Gallus gallus POR – NADPH--cytochrome P450 reductase

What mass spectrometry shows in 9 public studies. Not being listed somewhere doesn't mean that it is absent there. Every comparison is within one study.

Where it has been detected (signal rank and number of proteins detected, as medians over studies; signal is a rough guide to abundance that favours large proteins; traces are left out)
liver	#480 of 3300 (2 studies, 240 to 720)
chondrogenic micromass culture	#1000 of 5900 (1 study)
bursa of Fabricius (Gallus gallus with Reticuloendotheliosis virus)	#1100 of 5600 (1 study)
DT40 cells	#1300 of 5100 (2 studies, 1200 to 1300)
brain	#1500 of 6300 (1 study)
midbrain	#1500 of 5800 (1 study)

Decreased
day 15 vs day 1 of chondrogenic culture — chondrogenic micromass cultures from chicken embryonic limb bud chondroprogenitor cells — 1.5× (n=3)
day 6 vs day 1 of chondrogenic culture — chondrogenic micromass cultures from chicken embryonic limb bud chondroprogenitor cells — 1.8× (n=3)

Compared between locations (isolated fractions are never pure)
migrasomes (collagen) vs cell body — Gallus gallus embryo cells — 1.4× higher (n=3)